Title: Small molecules detected by positive-mode LC-MS in fasting blood of adolescents without PCOS

EDTA blood was collected at baseline, before an insulin clamp, from adolescents without polycystic ovary syndrome who served as controls. Metabolites were profiled by untargeted reversed-phase LC-MS in positive ion mode, which suits amines, acylcarnitines, nucleosides and lysophospholipids.

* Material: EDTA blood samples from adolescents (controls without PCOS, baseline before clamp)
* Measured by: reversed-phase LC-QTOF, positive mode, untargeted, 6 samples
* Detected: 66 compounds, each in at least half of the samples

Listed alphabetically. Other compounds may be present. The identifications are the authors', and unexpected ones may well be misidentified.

metabolite,detected_in
1-Methyladenosine,6/6
1-Methylxanthine,6/6
3-Methoxytyrosine,6/6
5'-Methylthioadenosine,5/6
5-Aminopentanoic acid,6/6
Acetaminophen,6/6
Alpha-linolenic acid,6/6
alpha-Tocopherol,6/6
AMP,3/6
Arginine,6/6
Asparagine,6/6
Butyrylcarnitine (tentative),6/6
Caffeine,5/6
CAR 12:0,6/6
CAR 12:1 (tentative),6/6
CAR 20:0 (tentative),6/6
CAR 3:0 (tentative),6/6
CAR 8:1 (tentative),6/6
Carnitine,6/6
Cholesterol,6/6
Citric acid,6/6
Creatinine,4/6
Cystathionine,6/6
Decenoylcarnitine (tentative),5/6
dUMP,6/6
Epiandrosterone,4/6
Estrone,6/6
Glucose,6/6
Glycerophosphocholine,6/6
Glycochenodeoxycholic acid,6/6
Glycocholic acid,6/6
Guanine,6/6
Hexanoylcarnitine (tentative),6/6
Hippuric acid,6/6
Hypoxanthine,6/6
Indole-3-acetaldehyde,5/6
Indole-3-acetic acid,6/6
Isobutyrylcarnitine (tentative),6/6
Isoleucine,6/6
Isovalerylcarnitine (tentative),6/6
Kynurenine,6/6
LPC 16:0,6/6
LPE 18:0,6/6
Lysine,6/6
Methionine,6/6
MG 14:0,6/6
MG 18:1,6/6
N-Acetylserine,5/6
Nicotinamide,6/6
Oleic acid,5/6
Ornithine,6/6
Pantothenic acid,6/6
PC 16:0_18:0,6/6
Phosphocholine,6/6
Pipecolic acid,6/6
Proline,5/6
Pyroglutamic acid,6/6
Spermidine,6/6
Spermine,6/6
Theobromine,6/6
Theophylline,4/6
Tryptophan,6/6
Tyrosine,6/6
Uric acid,6/6
Uridine,6/6
Valine,6/6

Amino acids, carnitine with a series of short- and medium-chain acylcarnitines, lysophospholipids and bile acid conjugates are typical of circulating blood. Caffeine, theobromine and acetaminophen reflect diet and medication use. Several acylcarnitine assignments are tentative.